B3KQQ9, cDNA PSEC0048 fis, clone NT2RP2000028, highly similar to Serine protease 23, Homo sapiens

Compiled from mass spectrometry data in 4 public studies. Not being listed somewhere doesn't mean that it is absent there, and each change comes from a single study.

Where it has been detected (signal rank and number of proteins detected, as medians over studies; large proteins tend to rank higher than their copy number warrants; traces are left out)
• coronary artery smooth muscle cells — no. 2200 of 3600 (2 studies, 2100 to 2200)
• gingival fibroblasts (Homo sapiens with Human alphaherpesvirus 1) — no. 3300 of 5200 (1 study)

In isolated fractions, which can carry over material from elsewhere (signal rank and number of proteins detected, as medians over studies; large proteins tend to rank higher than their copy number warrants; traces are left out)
• RPE-1 cells, culture medium — no. 60 of 410 (1 study)

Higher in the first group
• human gingival fibroblasts cultured in vitro | HSV-1 infection 36 h vs 0 h | 1.8x (n=3)
• human gingival fibroblasts cultured in vitro | HSV-1 infection 48 h vs 0 h | 2x (n=3)
• human gingival fibroblasts cultured in vitro | HSV-1 infection 72 h vs 0 h | 2x (n=3)